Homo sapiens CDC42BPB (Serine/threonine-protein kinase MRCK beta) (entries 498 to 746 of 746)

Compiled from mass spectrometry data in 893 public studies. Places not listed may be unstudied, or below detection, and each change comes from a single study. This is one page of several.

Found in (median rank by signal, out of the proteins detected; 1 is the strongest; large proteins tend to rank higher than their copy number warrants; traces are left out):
- Flp-In T-REx 293 cells | #3800 of 8300 (1 study)
- BLM cells | #3700 of 7700 (1 study)
- QBI-293 cells | #3500 of 7000 (1 study)
- Huh7 cells (Homo sapiens with Severe acute respiratory syndrome coronavirus 2) | #3300 of 5900 (2 studies, 2600 to 3900)
- patient-derived glioblastoma cells | #2700 of 4100 (1 study)
- mature monocyte-derived dendritic cells (Homo sapiens with human herpesvirus 2) | #2600 of 3800 (1 study)
- SK-MEL-147 cells | #3800 of 8000 (1 study)
- U251 cells | #3500 of 6600 (2 studies, 2100 to 4900)
- SiHa cells (Homo sapiens with Human papillomavirus type 16) | #2700 of 3900 (1 study)
- HEK293A cells | #2900 of 4400 (1 study)
- MFM223 and MDA-MB-231 cells | #3600 of 6900 (1 study)
- 293T cells | #3800 of 7600 (1 study)
- iPSC-derived cardiomyocyte differentiation culture | #2900 of 4400 (1 study)
- OV81.2 cells | #3700 of 7200 (1 study)
- skeletal muscle | #3100 of 5100 (1 study)
- 293T cells (Homo sapiens with Severe acute respiratory syndrome coronavirus 2) | #3800 of 7600 (1 study)
- Huh7 cells | #3800 of 7400 (9 studies, middle half 2700 to 4600)
- diffuse intrinsic pontine glioma cells | #2900 of 4100 (1 study)
- VL-17A cells | #3500 of 6100 (1 study)
- Huh7 xenograft tumor (Homo sapiens with Mus musculus) | #3000 of 4400 (1 study)
- jejunal enterocytes | #3500 of 6200 (1 study)
- AC16 cells | #3600 of 6500 (2 studies)
- Merkel cell carcinoma xenograft tumor (Homo sapiens with Mus musculus) | #4700 of 11000 (1 study)
- JJN-3 cells | #4200 of 8400 (1 study)
- induced hepatocytes | #3500 of 5900 (1 study)
- vertebra bone marrow | #3400 of 5400 (1 study)
- MEG-01 cells | #4000 of 7300 (2 studies, 3900 to 4100)
- interventricular septum | #3500 of 5400 (1 study)
- SK-MEL-239 cells | #3300 of 4700 (1 study)
- NT2-D1 cells | #3300 of 4800 (1 study)
- HEL cells | #3500 of 5500 (1 study)
- A431 cells | #4300 of 8000 (2 studies, 4200 to 4400)
- jejunal mucosa | #3900 of 6400 (1 study)
- NCI-H292 cells | #3700 of 6000 (1 study)
- tonsil | #3400 of 5000 (1 study)
- MelJuSo cells | #4000 of 6700 (1 study)
- PEO1 cells | #3900 of 6300 (1 study)
- IMR-90 cells | #4300 of 7500 (1 study)
- SK-MEL-2 cells | #4100 of 6600 (1 study)
- SET-2 cells | #4000 of 5900 (1 study)
- pluripotent stem cells | #3900 of 5600 (1 study)
- HEL92.1.7 cells | #4000 of 5800 (1 study)
- UT-7 cells | #4000 of 5900 (1 study)
- colon cancer cells | #4100 of 6100 (1 study)
- OV231 cells | #4500 of 7200 (1 study)
- Flp-In 293 cells | #4700 of 7700 (1 study)
- HEK293 Flp-In cells | #5000 of 8400 (1 study)
- Jurkat cells | #4800 of 7200 (2 studies, 4500 to 5200)
- CD34+ hematopoietic stem/progenitor cells | #4800 of 7000 (1 study)
- MM.1S cells | #5700 of 8300 (1 study)

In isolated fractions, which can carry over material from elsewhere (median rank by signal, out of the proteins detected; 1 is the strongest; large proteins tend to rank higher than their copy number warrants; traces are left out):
- colorectal cancer organoids, culture medium | #41 of 3700 (1 study)
- angular gyrus, sarkosyl-insoluble fraction | #260 of 7500 (1 study)
- brain, sarkosyl-insoluble fraction | #160 of 2500 (1 study)
- cerebral cortex, synaptoneurosomes | #290 of 5400 (1 study)
- fibroblasts, organelles | #480 of 6700 (1 study)
- fibroblasts, organelles (Homo sapiens with Murine respirovirus) | #490 of 6700 (1 study)
- subventricular zone, extracellular matrix | #170 of 700 (1 study)
- cerebral cortex, sarkosyl-insoluble fraction | #290 of 1800 (1 study)
- RT4 cells, amyloid fraction | #240 of 1300 (1 study)
- PC-3 cells, membranes | #460 of 4600 (1 study)
- plasma cells, cell surface | #480 of 3500 (1 study)
- spinal cord, synaptoneurosomes | #710 of 5500 (1 study)
- fibroblasts, nucleus | #810 of 6600 (1 study)
- iPSC-derived cortical neurons, insoluble fraction | #570 of 3200 (1 study)
- fibroblasts, nucleus (Homo sapiens with Murine respirovirus) | #820 of 6600 (1 study)
- cerebral cortex, microvessels | #790 of 6100 (1 study)
- frontal cortex, sarkosyl-insoluble fraction | #520 of 2100 (1 study)
- HEK293T cells, extracellular vesicles | #740 of 4200 (1 study)
- brain microvessels, microvessels | #480 of 1600 (1 study)
- fibroblasts, cytosol | #940 of 6100 (1 study)
- MCF10A cells, extracellular vesicles | #550 of 2100 (1 study)
- fibroblasts, cytosol (Homo sapiens with Murine respirovirus) | #950 of 5900 (1 study)
- PANC-1 cells, extracellular vesicles | #650 of 2500 (1 study)
- angular gyrus, Sarkosyl-soluble fraction | #840 of 4000 (1 study)
- LAPC-4 cells, extracellular vesicles | #990 of 5600 (1 study)
- trophectoderm stem cells, nanovesicles | #620 of 2100 (1 study)
- nasal epithelial cells, mucus | #860 of 4000 (1 study)
- bronchial epithelial cells, mucus | #880 of 4000 (1 study)
- engineered vascular tissue, ECM-enriched extract (guanidine) | #1400 of 7800 (1 study)
- virions (Human betaherpesvirus 5 with Homo sapiens) | #820 of 2800 (1 study)
- retinal pigment epithelium, mitochondria-enriched fraction | #1000 of 4100 (1 study)
- iPSC-derived astrocytes, extracellular vesicles | #1000 of 3600 (1 study)
- RPE1 cells, chromatin | #1200 of 4600 (1 study)
- iPSC-derived astrocytes, extracellular vesicles (Homo sapiens with JC polyomavirus) | #1000 of 3600 (1 study)
- A549 cells, early endosomes (Homo sapiens with Influenza A virus) | #1500 of 7400 (1 study)
- iPSC-derived cardiac fibroblast matrix, decellularized extracellular matrix | #1400 of 5700 (1 study)
- naive pluripotent stem cells, chromatin | #1400 of 5600 (1 study)
- A549 cells, late endosomes (Homo sapiens with Influenza A virus) | #1700 of 7200 (1 study)
- HEK293T cells, microsomes | #1700 of 6400 (1 study)
- glioblastoma cells, mitochondria-associated membranes | #1800 of 7500 (1 study)
- metastatic melanoma tissue, extracellular vesicles | #1700 of 6000 (1 study)

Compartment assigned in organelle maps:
- cytosol, including cytoskeleton | HCC827 cells, NCI-H322 cells, U251 cells

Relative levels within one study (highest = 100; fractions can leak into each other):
- thyroid cancer cells 100, biliary tract cancer cell lines 85, soft tissue cancer cell lines 56, central nervous system cancer cell lines 54, down to haematopoietic and lymphoid cancer cell lines 16
- MCF7 cells 100, HCC1187 cells 79, LCC2 cells 76, HCC70 cells 68, down to HCC1569 cells 45
- MDA-MB-157 cells 100, MCF7 cells 81, HCC1143 cells 70, CAL-51 cells 68, down to T47D cells 48
- foreskin fibroblasts 100, embryoid bodies 66, induced pluripotent stem cells 53
- RPMI-7951 cells 100, G-361 cells 92, SK-MEL-3 cells 80, A375 cells 75, down to SK-MEL-1 cells 21
- SUP-B15 cells 100, NALM-16 cells 89, HAL-01 cells 79, NALM-6 cells 79, down to COG-LL-319h cells 11
- iPSC-derived endothelial cells 100, HUVEC 89, induced pluripotent stem cells 33
- fractions of trophectoderm stem cells: nanovesicles 100, extracellular vesicles 98, whole 33
- skull 100, vertebra 79, pelvis 47
- RPE1 cells 100, HCT116 cells 83, U2OS cells 65, HEK293T cells 53
- SNU-182 cells 100, PLC/PRF/5 cells 67, SNU-387 cells 64, HLE cells 54, down to Hep3B cells 18
- MCF7 cells 100, NCI-H2030 cells 92, SK-MEL-2 cells 40, LPS141 cells 38, down to K562 cells 12
- AsPC-1 cells 100, HPAC cells 45, SW1990 cells 31, MIA PaCa-2 cells 28, down to Panc 10.05 cells 9
- MCF7 cells 100, GAMG cells 81, A549 cells 61, LNCaP cells 55, down to Jurkat cells 5
- SK-OV-3 cells 100, CaOV3 cells 81, IGROV1 cells 59, KURAMOCHI cells 53, down to A2780 cells 40
- fractions of HEK293T cells: microsomes 100, whole 73, SEC61b-positive ER membrane vesicles 57

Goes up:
- human 1BR3-hTERT immortalized fibroblasts; 6 Gy irradiation (48 h) vs untreated, in PBRM1 knockout cells: 1.4× (n=2)
- human A549 lung adenocarcinoma cells; dexamethasone (1 µM, 48 h) vs untreated: 1.5× (n=4)
- human acute myeloid leukaemia cells; TGS1 knockdown vs control shRNA: 1.6× (n=3)
- human Calu-3 cells; SARS-CoV-2 infection (24 h) vs mock: 1.4× (n=3)
- human cerebral organoids derived from stem cells; day 70 vs day 0 of differentiation: 1.4× (n=4)
- human cerebral organoids derived from stem cells; day 120 vs day 0 of differentiation: 1.4× (n=4)
- 10-week cortical organoids differentiated from human induced pluripotent stem cells vs human induced pluripotent stem cells (UCLiOO017-A-1 line); cortical organoids (IDMA medium) vs undifferentiated iPSCs: 2.7× (n=3)
- 10-week cortical organoids differentiated from human induced pluripotent stem cells vs human induced pluripotent stem cells (UCLiOO017-A-1 line); cortical organoids (BrainPhys medium) vs undifferentiated iPSCs: 2.3× (n=3)
- human neural stem cells differentiated in culture for 14 days vs human neural stem cells in culture; 14 days of differentiation (PBS) vs undifferentiated: 1.8× (n=3)
- human EW-1 Ewing sarcoma cells with doxycycline-inducible EWSR1-FLI1 shRNA; doxycycline-induced EWSR1-FLI1 knockdown vs untreated: 1.6× (n=3)
- microdissected parenchymal regions of pancreas from pancreatic ductal adenocarcinoma patients; neoplastic parenchyma vs histologically healthy acinar parenchyma: 1.6× (n=9)
- human H1944 lung adenocarcinoma cells grown after hormone deprivation; hydrocortisone (2.75 µM, 48 h) vs vehicle: 2.5× (n=3)
- human HCCLM3 hepatocellular carcinoma cells; TGFB1 (10 ng/mL, 48 h) vs untreated: 1.8× (n=3)
- hepatic progenitor cells (day 9 of differentiation) derived from human embryonic stem cells; HNF4A DNA-binding domain deletion vs wild type, at day 9: 1.8× (n=4)
- human hTERT RPE-1 retinal pigment epithelial cells; ionizing radiation-induced senescence vs proliferating cells: 2.1× (n=4)
- human hiPSC-derived Ngn2-induced neurons vs human hiPSCs; Ngn2-induced neurons (18 days) vs hiPSCs: 4.5× (n=2)
- H9 human embryonic stem cells differentiating into induced neurons by NGN2 induction; day 4 vs day 0 of neuronal differentiation: 1.3× (n=2)
- H9 human embryonic stem cells differentiating into induced neurons by NGN2 induction; day 6 vs day 0 of neuronal differentiation: 1.5× (n=2)
- H9 human embryonic stem cells differentiating into induced neurons by NGN2 induction; day 8 vs day 0 of neuronal differentiation: 1.5× (n=2)
- H9 human embryonic stem cells differentiating into induced neurons by NGN2 induction; day 10 vs day 0 of neuronal differentiation: 2× (n=2)
- H9 human embryonic stem cells differentiating into induced neurons by NGN2 induction; day 12 vs day 0 of neuronal differentiation: 2.3× (n=2)
- human iPSC-derived NGN2-induced glial-free excitatory neurons (igNeurons) differentiated from iPSCs; 9 days of differentiation vs undifferentiated iPSCs: 2.7× (n=3)
- human iPSC-derived NGN2-induced glial-free excitatory neurons (igNeurons) differentiated from iPSCs; day 40 neurons vs undifferentiated iPSCs: 3× (n=3)
- human iPSC-derived cells carrying doxycycline-inducible NGN2, cultured feeder-free; day 7 of neuronal induction vs undifferentiated iPSCs: 2.9× (n=3)
- human iPSC-derived cells carrying doxycycline-inducible NGN2, cultured feeder-free; day 14 of neuronal induction vs undifferentiated iPSCs: 2.8× (n=3)
- human iPSC-derived endothelial cells vs human induced pluripotent stem cells; iPSC-derived endothelial cells (day 21) vs undifferentiated iPSCs: 3.1× (n=3)
- human induced pluripotent stem cells differentiated into keratinocytes in culture; day 17 of differentiation vs day 0: 1.6× (n=5)
- human KOLF2.1J iPSCs differentiated into neurons in culture; day 3 of neuronal differentiation vs undifferentiated iPSCs: 1.5× (n=5)
- human KOLF2.1J iPSCs differentiated into neurons in culture; day 7 of neuronal differentiation vs undifferentiated iPSCs: 3.1× (n=5)
- human KOLF2.1J iPSCs differentiated into neurons in culture; day 10 of neuronal differentiation vs undifferentiated iPSCs: 3.6× (n=5)
- human KOLF2.1J iPSCs differentiated into neurons in culture; day 14 of neuronal differentiation vs undifferentiated iPSCs: 4× (n=5); this study has 2 more such comparisons
- human NGN3-inducible iPSC-derived neurons (NGN3m line) differentiated in culture; day 5 vs day 0 of doxycycline-induced NGN3 differentiation: 2.3× (n=3)
- human NGN3-inducible iPSC-derived neurons (NGN3m line) differentiated in culture; day 5 vs day 3 of doxycycline-induced NGN3 differentiation: 2.1× (n=3)
- human Ff-I01 iPSCs differentiated into hepatocyte-like cells in 2D culture; day 13 of differentiation vs day 0 iPSCs: 1.3× (n=3)
- human Ff-I01 iPSCs differentiated into hepatocyte-like cells in 2D culture; day 17 of differentiation vs day 0 iPSCs: 1.5× (n=2)
- human Ff-I01 iPSCs differentiated into hepatocyte-like cells in 2D culture; day 21 of differentiation vs day 0 iPSCs: 1.6× (n=3)
- human K562 chronic myeloid leukemia cells and their imatinib-resistant derivative ImR; imatinib-resistant ImR vs parental K562, both drug-free: 1.8× (n=4)
- fresh-frozen tumour tissue from patients with liver or bile duct cancers; hepatocellular carcinoma vs intrahepatic cholangiocarcinoma on normal liver: 2.5× (n=6)
- human LUHMES cells differentiated towards neurons in culture; day 15 of differentiation vs day 0, wild type: 4.7× (n=3)
- human MCF10A cells; TGF-β1 (10 days) vs untreated: 1.4× (n=2)
- human MCF7 breast cancer cells; STARD7 shRNA knockdown vs control shRNA: 1.6× (n=3)
- human MDA-MB-231 breast cancer cells; palbociclib (7 days) vs DMSO, in serum-containing medium: 1.7× (n=2)
- human MDA-MB-231 breast cancer cells; palbociclib (7 days) vs DMSO, serum-free medium for the last 24 h: 1.6× (n=3)
- human iPSC-derived patterned motor neurons; differentiation time point 10 vs time point 1: 2.7× (n=2)
- 3D neural stem cell spheroids derived from human SBAD2 iPSCs by neural induction vs human SBAD2 induced pluripotent stem cells; day 21 neural stem cells vs day 0 iPSCs: quantified only in D21 control (n=5)
- formalin-fixed paraffin-embedded pancreas tissue from people; pancreatic ductal adenocarcinoma vs normal: 2.7× (n=9)
- human ReNcell neural stem cells differentiated into neurons; day 8 vs day 0 of neuronal induction, 2D culture: 1.5× (n=2)
- human RPE1 cells arrested in G1 with palbociclib; palbociclib 6 days vs 2 days: 1.4× (n=3)
- human SH-SY5Y neuroblastoma cells; differentiated vs undifferentiated, wild type: 1.6× (n=3)
- human SH-SY5Y neuroblastoma cells; retinoic acid in 10% FBS for 6 days vs undifferentiated: 1.6× (n=3)
- human SH-SY5Y neuroblastoma cells; retinoic acid then retinoic acid plus TPA in 10% FBS for 6 days vs undifferentiated: 1.5× (n=3)
- human SH-SY5Y neuroblastoma cells; retinoic acid in 3% FBS for 6 days vs undifferentiated: 1.6× (n=3)
- human WaGa Merkel cell carcinoma cells; TA shRNA knockdown vs wild type (10 days): 1.7× (n=3)
- human WI-38 fibroblast cells; aging vs control: 1.7×

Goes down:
- human 22Rv1 prostate cancer cells vs human RWPE-1 benign prostate epithelial cells; 22Rv1 prostate cancer cells vs benign RWPE-1 cells, both in MEM: 1.5× (n=3)
- large extracellular vesicles isolated from blood plasma of healthy adults; 7 days storage vs immediate processing, citrate tube: quantified only in Citrate 0 d (n=3)
- human bone marrow-derived mesenchymal stromal cells expanded in culture; adipogenic differentiation (14 days) vs undifferentiated: 2× (n=5)
- brain tissue from human donors; c9+FTLD-TDP vs healthy control: 2× (n=10)
- human C3A hepatocellular carcinoma cells; 3D culture vs 2D culture: 1.8× (n=3)
- human EW-3 Ewing sarcoma cells with doxycycline-inducible EWSR1-ERG shRNA; doxycycline-induced EWSR1-ERG knockdown vs untreated: 1.7× (n=3)
- human HCT116 colorectal cancer cells; BRG1 knockout after 8 months vs early time point: 1.4× (n=2)
- human HEK293T cells; MG132 vs DMSO in cysteine-free medium: 2× (n=4)
- human HEK293T cells; MLN4924 vs DMSO in cysteine-free medium: 2× (n=4)
- human HFF-1 foreskin fibroblasts; HCMV infection (72 h) vs mock, in wild-type cells: 1.7× (n=4)
- human HFF-1 foreskin fibroblasts; HCMV infection (72 h) vs mock, in ZAP knockout cells: 1.6× (n=4)
- human HMC3 microglial cells; Torin2 (24 h) vs DMSO: 1.6× (n=3)
- proliferative early-passage human IMR90 lung fibroblasts; DMAG-17 (3 days) vs untreated: 1.7× (n=3)
- human induced pluripotent stem cells 201B7 vs human dermal fibroblasts HDF1388 in culture; iPSC 201B7 vs parental dermal fibroblasts: 2.2× (n=3)
- lysosomes isolated by Lyso-IP from human K562 CRISPRi cells (total lysosomal extract); ATP6V1E1 knockdown vs non-targeting control: 1.8× (n=3)
- WHO grade I meningioma tumour tissue from patients; formalin-fixed paraffin-embedded vs fresh frozen preservation: 1.8× (n=8)
- human PaTu-8902 pancreatic cancer cells; 500 nM brequinar (7 days) vs DMSO: 1.5× (n=3)
- human PaTu-8902 pancreatic cancer cells; 5 uM brequinar (7 days) vs DMSO: 1.9× (n=3)

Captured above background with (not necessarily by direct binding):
- streptavidin pull-downs from human 16HBE bronchial epithelial cells; CAR-BirA BioID vs control construct: 39× (n=4)
- streptavidin pull-downs of biotinylated proteins from CD9-knockout human A549 lung epithelial cells; CD9-TurboID vs cytosolic TurboID, 240 min biotin: 3.5× (n=3)
- anti-FLAG pull-downs from human CHLA-266 atypical teratoid rhabdoid tumor cells; 3xFLAG-AMBRA1 pull-down vs 3xFLAG alone, both with pevonedistat: 2.3× (n=5)
- anti-HA pull-downs from human cultured cells arrested in mitosis with nocodazole and treated with BI-2536; PLK1-3HA pull-down vs control pull-down: 5.1× (n=6)
- GFP-nanobody pull-downs from human endothelial cells expressing mEGFP-tagged proteins; mEGFP-STXBP5 VAMP-like domain pull-down vs mEGFP alone: 2.1× (n=3)
- lncRNA RAP-MS pull-downs from human foreskin fibroblasts lytically infected with HCMV Toledo; RNA1.2 sense probe vs antisense probe: quantified only in RNA1.2 sense (n=2)
- anti-ADAR1 pull-downs from human Flp-In T-REx 293 cells vs anti-IgG pull-downs from human Flp-In T-REx 293 cells; anti-ADAR1 IP vs IgG IP: quantified only in ADAR1 IP (n=6)
- streptavidin pull-downs of miniTurbo proximity labelling in human Flp-In T-REx 293 cells; LYN-miniTurbo pull-down vs GFP-miniTurbo, both DMSO: 3.1× (n=3)
- streptavidin pull-downs from human HEK293T cells; miniTurbo-CSNK1G1 (30 min biotin) vs miniTurbo-V5 alone (60 min biotin): quantified only in CK1γ1 bait (n=3)
- streptavidin pull-downs from human HEK293T cells; miniTurbo-CSNK1G3 (30 min biotin) vs miniTurbo-V5 alone (60 min biotin): quantified only in CK1γ3 bait (n=3)
- streptavidin pull-downs of APEX2-biotinylated proteins from human HEK293T cells; late endosome/lysosome APEX2 (LAMTOR1) vs cytosolic APEX2 (NES): 2.5× (n=3)
- RIME pull-downs from human MCF-7 cells; TRIM24 pull-down vs IgG: 4.9× (n=4)
- streptavidin pull-downs of biotinylated proteins from human MRC-5/hTERT lung fibroblasts expressing TurboID fusions; TYK2-TurboID vs TurboID-GFP-NES, no IFN-α2: 5× (n=3)
- streptavidin pull-downs of biotinylated proteins from human MRC-5/hTERT lung fibroblasts expressing TurboID fusions; TYK2-TurboID vs TurboID-GFP-NES, both with IFN-α2 for 120 min: 3.9× (n=3)
- anti-FLAG pull-downs from human U2OS cells overexpressing N-terminally FLAG-tagged constructs; FLAG-MRG15 wild type pull-down vs empty vector, 1 h after UV: 16× (n=2)

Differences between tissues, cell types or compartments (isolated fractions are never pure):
- extracellular vesicles isolated by density gradient from postmortem brain tissue of individuals with Alzheimer's disease; density fraction 4 (endo-lysosomal-enriched EVs) vs fraction 1 (plasma membrane-enriched EVs): 2.8× higher (n=8)
- conditioned medium of human DiFi colorectal cancer cells grown in a 3D hollow-fiber bioreactor; heavy EVs vs small EVs: quantified only in Small EVs (n=4)
- conditioned medium of human DiFi colorectal cancer cells grown in a 3D hollow-fiber bioreactor; non-vesicular fraction vs small EVs: quantified only in Small EVs (n=4)
- Homo sapiens; fibroblasts vs iPSCs: 1.9× higher (n=3)
- Homo sapiens; foreskin fibroblasts vs H9 embryonic stem cells: 1.4× higher (n=3)
- Homo sapiens; foreskin fibroblasts vs HS980 embryonic stem cells: 1.6× higher (n=3)
- Homo sapiens foreskin fibroblasts; nuclear vs cytoplasmic fraction, mock-infected: 1.7× lower (n=3)
- Homo sapiens; immortalized HCMEC/D3 cells vs primary HBMVEC: 3.3× lower (n=3)
- Homo sapiens HEK293F cells; nuclear fraction vs cytoplasmic fraction: 1.6× higher (n=4)
- Homo sapiens; hepatic stellate cells vs hepatocytes: 2.9× higher (n=3)
- Homo sapiens; HT-29 cells vs iPSCs: 1.5× lower (n=3)
- Homo sapiens; HUVECs vs iPSCs: 2.7× higher (n=3)
- Homo sapiens iPSC-derived cortical neurons; neurites vs somata, wild-type ZNF804A: 1.9× higher (n=5)
- Homo sapiens; KURAMOCHI vs CAOV3 cells: 1.5× lower (n=6)
- Homo sapiens; hSYN1::dTomato+ neurons vs SOX2::EGFP+ progenitors at day 40: 1.4× higher (n=3)
- Homo sapiens; islets vs exocrine tissue, non-pregnant: 1.6× higher (n=6)
- Homo sapiens; RKO cells vs iPSCs: 1.3× lower (n=3)
- Homo sapiens; skull vs pelvis: 2.1× higher (n=15)
- human SW480 colorectal cancer cells; small extracellular vesicles vs cell lysate: quantified only in SW480 sEV (n=3)
- human SW480 colorectal cancer cells; large extracellular vesicles vs cell lysate: quantified only in SW480 lEV (n=3)
- human SW620 colorectal cancer cells; small extracellular vesicles vs cell lysate: quantified only in SW620 sEV (n=3)
- human SW620 colorectal cancer cells; large extracellular vesicles vs cell lysate: quantified only in SW620 lEV (n=3)
- human SW620 colorectal cancer cells; small membrane-bound remnants vs cell lysate: quantified only in SW620 sMB-R (n=3)
- Homo sapiens trophectoderm stem cells; extracellular vesicles vs whole cell lysate: 3.2× higher (n=6)

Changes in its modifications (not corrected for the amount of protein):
- S1530 phosphorylation (Q9Y5S2): human ML-1 cells; 10% serum (10 min) vs untreated: 3.9× lower (n=4)
- S1643 phosphorylation (Q9Y5S2): washed blood platelets from healthy adult volunteers; CRP-XL (10 µg/ml, 5 min) vs resting: 3.7× higher (n=5)
- S1643 phosphorylation (Q9Y5S2): human cardiac myocytes (HCM) in culture; 10% serum (10 min) vs untreated: 180× higher (n=4)
- S1647 phosphorylation (Q9Y5S2): human DLD-1 cells; 10% serum (10 min) vs untreated: 39× higher (n=4)
- S1686 phosphorylation (Q9Y5S2): human cardiac myocytes (HCM) in culture; 10% serum (10 min) vs untreated: 35× lower (n=4)
- S1686 phosphorylation (Q9Y5S2): human HaCaT cells; 10% serum (10 min) vs untreated: 110× lower (n=4)
- S1686 phosphorylation (Q9Y5S2): human MIA PaCa-2 cells; 10% serum (10 min) vs untreated: 210× lower (n=4)
- S1686 phosphorylation (Q9Y5S2): differentiated human SGBS adipocytes at day 12 vs human SGBS preadipocytes; differentiated adipocytes (solvent) vs preadipocytes: 1.5× higher (n=4)
- S1690 phosphorylation (Q9Y5S2): human HCT116 cells; Salmonella infection (30 min) vs uninfected: 1.7× lower (n=3)
- S1690 phosphorylation (Q9Y5S2): human HCT116 cells; Salmonella infection (2 h) vs uninfected: 1.7× lower (n=3)
- S1690 phosphorylation (Q9Y5S2): human foreskin fibroblast HFF-1 cells; monkeypox virus infection (24 h) vs mock: 1.7× lower (n=5)
- S1690 phosphorylation (Q9Y5S2): human MDA-MB-231 breast cancer cells; 500 nM HSND80 (24 h) vs DMSO: 2.2× higher (n=4)
- S1690 phosphorylation (Q9Y5S2): human MIA PaCa-2 pancreatic cancer cells; MRTX1257 (24 h) vs DMSO: 1.4× higher (n=4)
- S1690 phosphorylation (Q9Y5S2): differentiated human SGBS adipocytes at day 12 vs human SGBS preadipocytes; differentiated adipocytes (solvent) vs preadipocytes: 1.6× higher (n=4)
- S1693 phosphorylation (Q9Y5S2): human coronary artery endothelial cells in culture; VEGFA (15 min) vs untreated: quantified only in VEGFA 15 min (n=4)
- S1693 phosphorylation (Q9Y5S2): human DLD-1 cells; 10% serum (10 min) vs untreated: 2.4× lower (n=4)
- S1693 phosphorylation (Q9Y5S2): human iPSC-derived alveolar epithelial type 2 cells carrying doxycycline-inducible KRAS G12D; doxycycline-induced KRAS G12D vs vehicle: 1.4× higher (n=4)
- S1693 phosphorylation (Q9Y5S2): human ML-1 cells; 10% serum (10 min) vs untreated: 97× higher (n=4)
- S1693 phosphorylation (Q9Y5S2): human OVCAR5 ovarian cancer cells; cisplatin for 24 h vs untreated, V5 control cells: 2.8× higher (n=4)
- S1693 phosphorylation (Q9Y5S2): differentiated human SGBS adipocytes at day 12 vs human SGBS preadipocytes; differentiated adipocytes (solvent) vs preadipocytes: 1.5× higher (n=4)
- S414 and/or S417 phosphorylation (Q9Y5S2): human retinal pigment epithelial cells; okadaic acid vs untreated: 29× higher (n=3)
- S474 phosphorylation (Q9Y5S2): human cardiac myocytes (HCM) in culture; 10% serum (10 min) vs untreated: 4.9× lower (n=4)
- S481 phosphorylation (Q9Y5S2): human MIA PaCa-2 pancreatic cancer cells; MRTX1257 (24 h) vs DMSO: 1.6× higher (n=4)
- S481 phosphorylation (Q9Y5S2): human retinal pigment epithelial cells; USP7 inhibitor (4 h) vs untreated: 1.5× lower (n=2)
- S481 phosphorylation (Q9Y5S2): human retinal pigment epithelial cells; okadaic acid vs untreated: 1.3× lower (n=3)
- S481 phosphorylation (Q9Y5S2): human pluripotent stem cells differentiating into cerebral organoids; 1 day vs 0 min of differentiation: 1.5× lower (n=4)
- S481 phosphorylation (Q9Y5S2): human pluripotent stem cells differentiating into cerebral organoids; 8 days vs 0 min of differentiation: 1.5× lower (n=4)
- T423 phosphorylation (Q9Y5S2): differentiated human SGBS adipocytes at day 12; 2 µM rosiglitazone vs solvent control: 1.7× lower (n=4)
- T676 phosphorylation (Q9Y5S2): human retinal pigment epithelial cells; okadaic acid vs untreated: 2.1× higher (n=3)